Title: HSPA1A Heat shock 70kDa protein 1A, Sus scrofa

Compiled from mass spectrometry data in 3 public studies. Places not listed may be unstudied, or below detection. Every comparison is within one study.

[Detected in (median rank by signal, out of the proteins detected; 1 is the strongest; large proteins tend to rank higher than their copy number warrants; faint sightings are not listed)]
- bladder urothelium  #36 of 490 (1 study)
- pancreatic ductal organoids  #330 of 8300 (1 study)

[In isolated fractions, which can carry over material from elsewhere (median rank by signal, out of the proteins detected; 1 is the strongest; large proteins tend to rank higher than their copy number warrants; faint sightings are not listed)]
- seminal plasma, extracellular vesicles  #130 of 1800 (1 study)